# TGGT1_211460 – Uncharacterized protein in Toxoplasma gondii

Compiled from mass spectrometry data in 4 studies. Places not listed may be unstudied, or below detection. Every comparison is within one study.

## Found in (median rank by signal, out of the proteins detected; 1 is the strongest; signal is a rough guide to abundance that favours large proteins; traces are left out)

- tachyzoites | #1500 of 4800 (2 studies, 1400 to 1500)
- cultured cells | #1400 of 2600 (1 study)

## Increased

- Toxoplasma gondii tachyzoites (RH dKU80 background) complemented with TgPRO, grown in human fibroblasts and isolated; 1% oxygen vs 21% oxygen, in parasites with RNA-binding-deficient TgPRO mutant: 1.3x (n=3)